Bordetella pertussis rpsK (Small ribosomal subunit protein uS11) [Q7VTA7]

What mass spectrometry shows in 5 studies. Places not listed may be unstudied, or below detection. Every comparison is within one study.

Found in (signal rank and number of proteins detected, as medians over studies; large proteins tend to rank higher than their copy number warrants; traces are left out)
• cultured cells; #170 of 1500 (3 studies, 40 to 480)

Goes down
• Bordetella pertussis Tohama I cultured in Steiner-Scholte medium | hfq deletion vs wild type, both in iron-depleted medium | 1.9× (n=4)
• Bordetella pertussis Tohama I cultured in Steiner-Scholte medium | iron-depleted vs iron-replete medium, hfq mutant | 2.4× (n=4)
• Bordetella pertussis Tohama I bacterial cells grown in Stainer-Scholte medium | JN1 rplN 5'-UTR mutant vs wild type | 2.6× (n=3)
• Bordetella pertussis Tohama I cells from batch bioreactor cultures in chemically defined Stainer-Scholte-derived medium | 18 h 45 min vs 12 h of batch culture | 1.6× (n=3)